# Xenopus laevis psma3.L (Proteasome subunit alpha type)

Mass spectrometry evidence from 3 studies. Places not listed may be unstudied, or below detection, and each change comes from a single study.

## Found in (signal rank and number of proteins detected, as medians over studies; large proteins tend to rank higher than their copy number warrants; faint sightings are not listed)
oocytes [#170 of 5100 (1 study)]
D11 blastomere [#210 of 430 (1 study)]

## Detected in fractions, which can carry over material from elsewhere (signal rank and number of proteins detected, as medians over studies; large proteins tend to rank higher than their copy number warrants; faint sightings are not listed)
egg extract, sucrose gradient fraction [#100 of 2000 (1 study)]